Protein content of a plasma membrane fraction of lactate-treated human HCT116 colon carcinoma cells [1-236 of 3791]

After 48 hours in 25 mM sodium lactate, which increases lysine lactylation, HCT116 colon carcinoma cells were fractionated with a commercial plasma membrane isolation kit. The unenriched membrane protein was analysed by label-free mass spectrometry.

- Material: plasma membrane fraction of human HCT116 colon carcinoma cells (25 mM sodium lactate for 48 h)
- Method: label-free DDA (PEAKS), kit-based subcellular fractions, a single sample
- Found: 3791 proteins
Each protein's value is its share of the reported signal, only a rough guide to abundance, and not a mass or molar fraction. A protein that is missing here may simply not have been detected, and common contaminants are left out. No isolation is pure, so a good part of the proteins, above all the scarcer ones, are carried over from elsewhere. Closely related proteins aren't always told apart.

- ANXA2 – Annexin A2 | 33000 ppm, usual location: secreted and extracellular space
- AHNAK – Neuroblast differentiation-associated protein AHNAK | 20000 ppm, usual location: nucleus
- EEF1A1 – Elongation factor 1-alpha 1 | 13000 ppm, usual location: cytoplasm and nucleus
- FASN – Fatty acid synthase | 12000 ppm, usual location: cytoplasm and melanosome
- HSPA5 – Endoplasmic reticulum chaperone BiP | 12000 ppm, usual location: endoplasmic reticulum and melanosome
- GAPDH – Glyceraldehyde-3-phosphate dehydrogenase | 12000 ppm, usual location: cytoplasm and cytosol
- ATP5F1B – ATP synthase F(1) complex subunit beta, mitochondrial | 10000 ppm, usual location: mitochondrion
- HSPD1 – 60 kDa heat shock protein, mitochondrial | 9800 ppm, usual location: mitochondrion
- P4HB – Protein disulfide-isomerase | 9500 ppm, usual location: endoplasmic reticulum and melanosome
- HSP90AB1 – Heat shock protein HSP 90-beta | 8900 ppm, usual location: cytoplasm and melanosome
- NPM1 – Nucleophosmin | 8800 ppm, usual location: nucleus and nucleolus
- EZR – Ezrin | 7900 ppm, usual location: apical cell membrane and cell projection
- AKAP12 – A-kinase anchor protein 12 | 7900 ppm, usual location: cytoplasm and cell cortex
- PSAP – Prosaposin | 7800 ppm, usual location: lysosome and secreted
- HSP90B1 – Endoplasmin | 7600 ppm, usual location: endoplasmic reticulum and sarcoplasmic reticulum lumen
- PKM – Pyruvate kinase PKM | 7600 ppm, usual location: cytoplasm and nucleus
- PRDX1 – Peroxiredoxin-1 | 7400 ppm, usual location: cytoplasm and melanosome
- ITGB1 – Integrin beta-1 | 7400 ppm, usual location: cell membrane and cell projection
- ANXA1 – Annexin A1 | 7300 ppm, usual location: nucleus and cytoplasm
- ATP1A1 – Sodium/potassium-transporting ATPase subunit alpha-1 | 7200 ppm, usual location: cell membrane and basolateral cell membrane
- CTNNA1 – Catenin alpha-1 | 7000 ppm, usual location: cytoplasm and cytoskeleton
- CALR – Calreticulin | 7000 ppm, usual location: endoplasmic reticulum and cytoplasm
- IQGAP1 – Ras GTPase-activating-like protein IQGAP1 | 6800 ppm, usual location: cell membrane and nucleus
- CLTC – Clathrin heavy chain 1 | 6800 ppm, usual location: cytoplasmic vesicle membrane and membrane
- CALM2 – Calmodulin-2 | 6800 ppm, usual location: cytoplasm and cytoskeleton
- BSG – Basigin | 6500 ppm, usual location: melanosome and cell membrane
- HSPA8 – Heat shock cognate 71 kDa protein | 6100 ppm, usual location: cytoplasm and melanosome
- ACTN4 – Alpha-actinin-4 | 6100 ppm, usual location: nucleus and cytoplasm
- ENO1 – Alpha-enolase | 5900 ppm, usual location: cytoplasm and cell membrane
- PDIA3 – Protein disulfide-isomerase A3 | 5800 ppm, usual location: endoplasmic reticulum and melanosome
- PRKDC – DNA-dependent protein kinase catalytic subunit | 5800 ppm, usual location: nucleus and nucleolus
- ACTG1 – Actin, cytoplasmic 2 | 5700 ppm, usual location: cytoplasm and cytoskeleton
- EEF2 – Elongation factor 2 | 5500 ppm, usual location: cytoplasm and nucleus
- CANX – Calnexin | 5000 ppm, usual location: endoplasmic reticulum and mitochondrion
- HSP90AA1 – Heat shock protein HSP 90-alpha | 4900 ppm, usual location: nucleus and cytoplasm
- CYB5B – Cytochrome b5 type B | 4700 ppm, usual location: mitochondrion
- ATP5F1A – ATP synthase F(1) complex subunit alpha, mitochondrial | 4700 ppm, usual location: mitochondrion and cell membrane
- NCL – Nucleolin | 4700 ppm, usual location: nucleus and nucleolus
- KRT8 – Keratin, type II cytoskeletal 8 | 4700 ppm, usual location: cytoplasm and nucleus
- LGALS1 – Galectin-1 | 4500 ppm, usual location: secreted and extracellular space
- YWHAZ – 14-3-3 protein zeta/delta | 4400 ppm, usual location: cytoplasm and melanosome
- EPCAM – Epithelial cell adhesion molecule | 4300 ppm, usual location: lateral cell membrane and cell junction
- CFL1 – Cofilin-1 | 4000 ppm, usual location: nucleus and cytoplasm
- PPIA – Peptidyl-prolyl cis-trans isomerase A | 4000 ppm, usual location: cytoplasm and secreted
- CTNND1 – Catenin delta-1 | 4000 ppm, usual location: cell junction and adherens junction
- GNB1 – Guanine nucleotide-binding protein G(I)/G(S)/G(T) subunit beta-1 | 3900 ppm
- ALDOA – Fructose-bisphosphate aldolase A | 3800 ppm, usual location: cytoplasm and myofibril
- CTNNB1 – Catenin beta-1 | 3800 ppm, usual location: cytoplasm and nucleus
- SLC3A2 – Amino acid transporter heavy chain SLC3A2 | 3500 ppm, usual location: apical cell membrane and cell membrane
- S100A10 – Protein S100-A10 | 3400 ppm
- ATP1B3 – Sodium/potassium-transporting ATPase subunit beta-3 | 3400 ppm, usual location: apical cell membrane and basolateral cell membrane
- GANAB – Neutral alpha-glucosidase AB | 3300 ppm, usual location: endoplasmic reticulum and Golgi
- ITGA2 – Integrin alpha-2 | 3200 ppm, usual location: membrane
- H4C1 – Histone H4 | 3100 ppm, usual location: nucleus and chromosome
- ANXA5 – Annexin A5 | 3100 ppm
- CCT2 – T-complex protein 1 subunit beta | 3100 ppm, usual location: cytoplasm
- HNRNPK – Heterogeneous nuclear ribonucleoprotein K | 3000 ppm, usual location: cytoplasm and nucleus
- RPLP2 – Large ribosomal subunit protein P2 | 3000 ppm
- VDAC1 – Non-selective voltage-gated ion channel VDAC1 | 3000 ppm, usual location: mitochondrion and cell membrane
- KRT19 – Keratin, type I cytoskeletal 19 | 2900 ppm
- FSCN1 – Fascin | 2900 ppm, usual location: cytoplasm and cytosol
- PTBP1 – Polypyrimidine tract-binding protein 1 | 2900 ppm, usual location: nucleus
- TPI1 – Triosephosphate isomerase | 2800 ppm, usual location: cytoplasm
- XRCC5 – X-ray repair cross-complementing protein 5 | 2700 ppm, usual location: nucleus and nucleolus
- GLG1 – Golgi apparatus protein 1 | 2700 ppm, usual location: Golgi and cytoplasm
- JUP – Junction plakoglobin | 2700 ppm, usual location: cell junction and adherens junction
- TUBB – Tubulin beta chain | 2700 ppm, usual location: cytoplasm and cytoskeleton
- MYH9 – Myosin-9 | 2700 ppm, usual location: cytoplasm and cytoskeleton
- ANXA6 – Annexin A6 | 2700 ppm, usual location: cytoplasm and melanosome
- CD9 – CD9 antigen | 2600 ppm, usual location: cell membrane and membrane
- HNRNPM – Heterogeneous nuclear ribonucleoprotein M | 2600 ppm, usual location: nucleus and nucleolus
- VCP – Transitional endoplasmic reticulum ATPase | 2600 ppm, usual location: cytoplasm and cytosol
- CCT5 – T-complex protein 1 subunit epsilon | 2600 ppm, usual location: cytoplasm and cytoskeleton
- SLC38A2 – Sodium-coupled neutral amino acid symporter 2 | 2600 ppm, usual location: cell membrane
- YWHAE – 14-3-3 protein epsilon | 2500 ppm, usual location: nucleus and cytoplasm
- XRCC6 – X-ray repair cross-complementing protein 6 | 2500 ppm, usual location: nucleus and chromosome
- ACTB – Actin, cytoplasmic 1 | 2500 ppm, usual location: cytoplasm and cytoskeleton
- ITGA3 – Integrin alpha-3 | 2500 ppm, usual location: cell membrane and cell projection
- GNB2 – Guanine nucleotide-binding protein G(I)/G(S)/G(T) subunit beta-2 | 2500 ppm, usual location: cytoplasm and perinuclear region
- PDIA4 – Protein disulfide-isomerase A4 | 2500 ppm, usual location: endoplasmic reticulum and melanosome
- RPLP1 – Large ribosomal subunit protein P1 | 2500 ppm
- LDHA – L-lactate dehydrogenase A chain | 2400 ppm, usual location: cytoplasm
- RPN1 – Dolichyl-diphosphooligosaccharide--protein glycosyltransferase subunit 1 | 2400 ppm, usual location: endoplasmic reticulum and melanosome
- PHB1 – Prohibitin 1 | 2400 ppm, usual location: mitochondrion and nucleus
- VDAC2 – Non-selective voltage-gated ion channel VDAC2 | 2300 ppm, usual location: mitochondrion and membrane
- MYO1C – Unconventional myosin-Ic | 2300 ppm, usual location: cytoplasm and nucleus
- KRT18 – Keratin, type I cytoskeletal 18 | 2300 ppm, usual location: nucleus and cytoplasm
- ACSL5 – Long-chain-fatty-acid--CoA ligase 5 | 2300 ppm, usual location: mitochondrion and endoplasmic reticulum
- RPL4 – Large ribosomal subunit protein uL4 | 2200 ppm, usual location: cytoplasm
- RAB7A – Ras-related protein Rab-7a | 2200 ppm, usual location: cytoplasmic vesicle and phagosome membrane
- ITGB4 – Integrin beta-4 | 2200 ppm, usual location: cell membrane and cell junction
- CDCP1 – CUB domain-containing protein 1 | 2200 ppm, usual location: cell membrane and secreted
- PFN1 – Profilin-1 | 2200 ppm, usual location: cytoplasm and cytoskeleton
- LDHB – L-lactate dehydrogenase B chain | 2100 ppm, usual location: cytoplasm and mitochondrion
- HSPA9 – Stress-70 protein, mitochondrial | 2100 ppm, usual location: mitochondrion and nucleus
- SLC16A3 – Monocarboxylate transporter 4 | 2100 ppm, usual location: cell membrane and basolateral cell membrane
- CD44 – CD44 antigen | 2100 ppm, usual location: cell membrane and cell projection
- S100A6 – Protein S100-A6 | 2000 ppm, usual location: nucleus and cytoplasm
- CCT8 – T-complex protein 1 subunit theta | 2000 ppm, usual location: cytoplasm and cytoskeleton
- RPL3 – Large ribosomal subunit protein uL3 | 2000 ppm, usual location: nucleus and nucleolus
- FAT1 – Protocadherin Fat 1 | 2000 ppm, usual location: cell membrane and nucleus
- TCP1 – T-complex protein 1 subunit alpha | 2000 ppm, usual location: cytoplasm and cytosol
- RPL7A – Large ribosomal subunit protein eL8 | 2000 ppm, usual location: cytoplasm
- RPN2 – Dolichyl-diphosphooligosaccharide--protein glycosyltransferase subunit 2 | 2000 ppm, usual location: endoplasmic reticulum
- C1QBP – Complement component 1 Q subcomponent-binding protein, mitochondrial | 2000 ppm, usual location: mitochondrion and nucleus
- LGALS3BP – Galectin-3-binding protein | 1900 ppm, usual location: secreted and extracellular space
- CAV1 – Caveolin-1 | 1900 ppm, usual location: Golgi and cell membrane
- CCT6A – T-complex protein 1 subunit zeta | 1900 ppm, usual location: cytoplasm
- CCT3 – T-complex protein 1 subunit gamma | 1900 ppm, usual location: cytoplasm
- ALCAM – CD166 antigen | 1800 ppm, usual location: cell membrane and cell projection
- PDIA6 – Protein disulfide-isomerase A6 | 1800 ppm, usual location: endoplasmic reticulum and cell membrane
- RPL6 – Large ribosomal subunit protein eL6 | 1700 ppm, usual location: cytoplasm and cytosol
- PARP1 – Poly [ADP-ribose] polymerase 1 | 1700 ppm, usual location: chromosome and nucleus
- TUFM – Elongation factor Tu, mitochondrial | 1700 ppm, usual location: mitochondrion
- TFRC – Transferrin receptor protein 1 | 1700 ppm, usual location: cell membrane and melanosome
- FLNA – Filamin-A | 1700 ppm, usual location: cytoplasm and cell cortex
- PRKCSH – Glucosidase 2 subunit beta | 1700 ppm, usual location: endoplasmic reticulum
- ACTN1 – Alpha-actinin-1 | 1700 ppm, usual location: cytoplasm and cytoskeleton
- CD109 – CD109 antigen | 1700 ppm, usual location: cell membrane
- HSPB1 – Heat shock protein beta-1 | 1700 ppm, usual location: cytoplasm and nucleus
- PPIB – Peptidyl-prolyl cis-trans isomerase B | 1700 ppm, usual location: virion and endoplasmic reticulum
- HNRNPU – Heterogeneous nuclear ribonucleoprotein U | 1700 ppm, usual location: nucleus and chromosome
- TKT – Transketolase | 1700 ppm
- LRPPRC – Leucine-rich PPR motif-containing protein, mitochondrial | 1700 ppm, usual location: mitochondrion and nucleus
- MYOF – Myoferlin | 1700 ppm, usual location: cell membrane and nucleus
- MIF – Macrophage migration inhibitory factor | 1600 ppm, usual location: secreted and cytoplasm
- LRRC59 – Leucine-rich repeat-containing protein 59 | 1600 ppm, usual location: microsome membrane and endoplasmic reticulum
- CCT4 – T-complex protein 1 subunit delta | 1600 ppm, usual location: cytoplasm and melanosome
- HYOU1 – Hypoxia up-regulated protein 1 | 1600 ppm, usual location: endoplasmic reticulum
- UQCRC1 – Cytochrome b-c1 complex subunit 1, mitochondrial | 1600 ppm, usual location: mitochondrion
- SLC25A3 – Solute carrier family 25 member 3 | 1600 ppm, usual location: mitochondrion
- PTK7 – Inactive tyrosine-protein kinase 7 | 1500 ppm, usual location: membrane and cell junction
- PLXNB2 – Plexin-B2 | 1500 ppm, usual location: cell membrane
- PHB2 – Prohibitin-2 | 1500 ppm, usual location: mitochondrion and cytoplasm
- MYO1B – Unconventional myosin-Ib | 1500 ppm
- CCT7 – T-complex protein 1 subunit eta | 1500 ppm, usual location: cytoplasm
- DSG2 – Desmoglein-2 | 1500 ppm, usual location: cell membrane and cell junction
- LAMP1 – Lysosome-associated membrane glycoprotein 1 | 1500 ppm, usual location: lysosome and endosome membrane
- PLIN3 – Perilipin-3 | 1400 ppm, usual location: lipid droplet and endosome membrane
- RPSA – Small ribosomal subunit protein uS2 | 1400 ppm, usual location: cell membrane and cytoplasm
- GAA – Lysosomal alpha-glucosidase | 1400 ppm, usual location: lysosome
- HSPA1A – Heat shock 70 kDa protein 1A | 1400 ppm, usual location: cytoplasm and nucleus
- MDH2 – Malate dehydrogenase, mitochondrial | 1400 ppm, usual location: mitochondrion
- RPL7 – Large ribosomal subunit protein uL30 | 1400 ppm, usual location: cytoplasm
- GNAI1 – Guanine nucleotide-binding protein G(i) subunit alpha-1 | 1400 ppm, usual location: nucleus and cytoplasm
- RPL8 – Large ribosomal subunit protein uL2 | 1400 ppm, usual location: cytoplasm
- MSN – Moesin | 1400 ppm, usual location: cell membrane and cytoplasm
- ITGA6 – Integrin alpha-6 | 1400 ppm, usual location: cell membrane
- RPL17 – Large ribosomal subunit protein uL22 | 1300 ppm, usual location: cytoplasm
- GNAI2 – Guanine nucleotide-binding protein G(i) subunit alpha-2 | 1300 ppm, usual location: cytoplasm and cytoskeleton
- PRDX2 – Peroxiredoxin-2 | 1300 ppm, usual location: cytoplasm
- DDOST – Dolichyl-diphosphooligosaccharide--protein glycosyltransferase 48 kDa subunit | 1300 ppm, usual location: endoplasmic reticulum
- SLC1A5 – Neutral amino acid transporter B(0) | 1300 ppm, usual location: cell membrane and melanosome
- RPS8 – Small ribosomal subunit protein eS8 | 1300 ppm, usual location: cytoplasm and membrane
- MYL6 – Myosin light polypeptide 6 | 1300 ppm
- CDH3 – Cadherin-3 | 1300 ppm, usual location: cell membrane
- CPNE3 – Copine-3 | 1300 ppm, usual location: nucleus and cytoplasm
- SERPINH1 – Serpin H1 | 1300 ppm, usual location: endoplasmic reticulum
- ATP2A2 – Sarcoplasmic/endoplasmic reticulum calcium ATPase 2 | 1300 ppm, usual location: endoplasmic reticulum and sarcoplasmic reticulum membrane
- S100A14 – Protein S100-A14 | 1300 ppm, usual location: cytoplasm
- PGK1 – Phosphoglycerate kinase 1 | 1300 ppm, usual location: cytoplasm and cytosol
- RPL13 – Large ribosomal subunit protein eL13 | 1300 ppm, usual location: cytoplasm
- DBN1 – Drebrin | 1200 ppm, usual location: cytoplasm and cell projection
- EPB41L2 – Band 4.1-like protein 2 | 1200 ppm, usual location: cytoplasm and cytoskeleton
- B2M – Beta-2-microglobulin | 1200 ppm, usual location: secreted and cell surface
- SEPTIN9 – Septin-9 | 1200 ppm, usual location: cytoplasm and cytoskeleton
- RTN4 – Reticulon-4 | 1200 ppm, usual location: endoplasmic reticulum and cell membrane
- SEPTIN2 – Septin-2 | 1200 ppm, usual location: cytoplasm and cytoskeleton
- CDH1 – Cadherin-1 | 1200 ppm, usual location: cell junction and adherens junction
- G3BP1 – Ras GTPase-activating protein-binding protein 1 | 1200 ppm, usual location: cytoplasm and cytosol
- EEF1G – Elongation factor 1-gamma | 1200 ppm
- ANXA11 – Annexin A11 | 1200 ppm, usual location: cytoplasm and melanosome
- RPL12 – Large ribosomal subunit protein uL11 | 1200 ppm, usual location: cytoplasm
- TXNDC5 – Thioredoxin domain-containing protein 5 | 1200 ppm, usual location: endoplasmic reticulum
- RPS7 – Small ribosomal subunit protein eS7 | 1100 ppm, usual location: cytoplasm and cytoskeleton
- ASPH – Aspartyl/asparaginyl beta-hydroxylase | 1100 ppm, usual location: endoplasmic reticulum and sarcoplasmic reticulum membrane
- FLNB – Filamin-B | 1100 ppm, usual location: cytoplasm and cell cortex
- ATP1B1 – Sodium/potassium-transporting ATPase subunit beta-1 | 1100 ppm, usual location: cell membrane and apical cell membrane
- UQCRC2 – Cytochrome b-c1 complex subunit 2, mitochondrial | 1100 ppm, usual location: mitochondrion
- PRDX3 – Thioredoxin-dependent peroxide reductase, mitochondrial | 1100 ppm, usual location: mitochondrion and cytoplasm
- SFPQ – Splicing factor, proline- and glutamine-rich | 1100 ppm, usual location: nucleus and cytoplasm
- IMPDH2 – Inosine-5'-monophosphate dehydrogenase 2 | 1100 ppm, usual location: cytoplasm and nucleus
- MPP7 – MAGUK p55 subfamily member 7 | 1100 ppm, usual location: membrane and lateral cell membrane
- HNRNPA2B1 – Heterogeneous nuclear ribonucleoproteins A2/B1 | 1100 ppm, usual location: nucleus and nucleoplasm
- PABPC1 – Polyadenylate-binding protein 1 | 1100 ppm, usual location: cytoplasm and stress granule
- SOD1 – Superoxide dismutase [Cu-Zn] | 1000 ppm, usual location: cytoplasm and nucleus
- ST14 – Suppressor of tumorigenicity 14 protein | 1000 ppm, usual location: membrane
- EIF5A – Eukaryotic translation initiation factor 5A-1 | 1000 ppm, usual location: cytoplasm and nucleus
- GRN – Progranulin | 1000 ppm, usual location: secreted and lysosome
- RACK1 – Small ribosomal subunit protein RACK1 | 1000 ppm, usual location: cell membrane and cytoplasm
- EGFR – Epidermal growth factor receptor | 1000 ppm, usual location: cell membrane and endoplasmic reticulum
- CKB – Creatine kinase B-type | 1000 ppm, usual location: cytoplasm and cytosol
- ATP5PD – ATP synthase peripheral stalk subunit d, mitochondrial | 1000 ppm, usual location: mitochondrion
- GPI – Glucose-6-phosphate isomerase | 1000 ppm, usual location: cytoplasm and secreted
- WDR1 – WD repeat-containing protein 1 | 1000 ppm, usual location: cytoplasm and cytoskeleton
- FAM3C – Protein FAM3C | 1000 ppm, usual location: secreted and cytoplasmic vesicle
- TLN1 – Talin-1 | 990 ppm, usual location: cell projection and ruffle membrane
- UBA1 – Ubiquitin-like modifier-activating enzyme 1 | 980 ppm, usual location: cytoplasm and mitochondrion
- RPS3 – Small ribosomal subunit protein uS3 | 980 ppm, usual location: cytoplasm and nucleus
- EEF1A2 – Elongation factor 1-alpha 2 | 970 ppm, usual location: endoplasmic reticulum
- RPL18 – Large ribosomal subunit protein eL18 | 970 ppm, usual location: cytoplasm and cytosol
- SLC16A1 – Monocarboxylate transporter 1 | 960 ppm, usual location: cell membrane and basolateral cell membrane
- COX5A – Cytochrome c oxidase subunit 5A, mitochondrial | 960 ppm, usual location: mitochondrion
- KPNB1 – Importin subunit beta-1 | 950 ppm, usual location: cytoplasm and nucleus
- RPL5 – Large ribosomal subunit protein uL18 | 950 ppm, usual location: cytoplasm and nucleus
- HSPE1 – 10 kDa heat shock protein, mitochondrial | 950 ppm, usual location: mitochondrion
- RCN1 – Reticulocalbin-1 | 940 ppm, usual location: endoplasmic reticulum
- ANXA4 – Annexin A4 | 930 ppm, usual location: zymogen granule membrane
- RPL10A – Large ribosomal subunit protein uL1 | 930 ppm, usual location: cytoplasm
- PPP2R1A – Serine/threonine-protein phosphatase 2A 65 kDa regulatory subunit A alpha isoform | 930 ppm, usual location: cytoplasm and nucleus
- EIF4A1 – Eukaryotic initiation factor 4A-I | 930 ppm, usual location: cytoplasm and perinuclear region
- RPL21 – Large ribosomal subunit protein eL21 | 930 ppm, usual location: cytoplasm and cytosol
- AP2B1 – AP-2 complex subunit beta | 920 ppm, usual location: cell membrane and membrane
- YBX1 – Y-box-binding protein 1 | 920 ppm, usual location: cytoplasm and nucleus
- F11R – Junctional adhesion molecule A | 920 ppm, usual location: cell junction and tight junction
- TRIM28 – Transcription intermediary factor 1-beta | 910 ppm, usual location: nucleus
- HSD17B4 – Peroxisomal multifunctional enzyme type 2 | 900 ppm, usual location: peroxisome
- SCARB2 – Lysosome membrane protein 2 | 900 ppm, usual location: lysosome
- PRDX4 – Peroxiredoxin-4 | 890 ppm, usual location: cytoplasm and endoplasmic reticulum
- SLC2A1 – Solute carrier family 2, facilitated glucose transporter member 1 | 890 ppm, usual location: cell membrane and melanosome
- GNAI3 – Guanine nucleotide-binding protein G(i) subunit alpha-3 | 880 ppm, usual location: cytoplasm and cell membrane
- LGALS3 – Galectin-3 | 870 ppm, usual location: cytoplasm and nucleus
- DLG1 – Disks large homolog 1 | 870 ppm, usual location: cell membrane and basolateral cell membrane
- YWHAG – 14-3-3 protein gamma | 870 ppm, usual location: cytoplasm and cytosol
- PGAM1 – Phosphoglycerate mutase 1 | 870 ppm
- CAPRIN1 – Caprin-1 | 870 ppm, usual location: cytoplasm and cytoplasmic ribonucleoprotein granule
- NONO – Non-POU domain-containing octamer-binding protein | 860 ppm, usual location: nucleus and nucleolus
- SLC25A5 – ADP/ATP translocase 2 | 860 ppm, usual location: mitochondrion and membrane
- S100A11 – Protein S100-A11 | 860 ppm, usual location: cytoplasm and nucleus
- VAPA – Vesicle-associated membrane protein-associated protein A | 850 ppm, usual location: endoplasmic reticulum and cell membrane
- RPLP0 – Large ribosomal subunit protein uL10 | 850 ppm, usual location: nucleus and cytoplasm
- EEF1B2 – Elongation factor 1-beta | 850 ppm
- RPS12 – Small ribosomal subunit protein eS12 | 850 ppm, usual location: cytoplasm and nucleus
- PLEC – Plectin | 850 ppm, usual location: cytoplasm and cytoskeleton
- YWHAQ – 14-3-3 protein theta | 840 ppm, usual location: cytoplasm
- NHERF1 – Na(+)/H(+) exchange regulatory cofactor NHE-RF1 | 840 ppm, usual location: cytoplasm and apical cell membrane

Several proteins rank high that belong at the cell surface and its cortex: annexin A2, AHNAK, integrin beta-1, the Na+/K+-ATPase, basigin, EpCAM, ezrin and the alpha-, beta- and delta-catenins of adherens junctions. ER chaperones (BiP, endoplasmin, calreticulin, PDI) and mitochondrial ATP synthase are also abundant. The preparation therefore includes internal membranes and is not pure plasma membrane.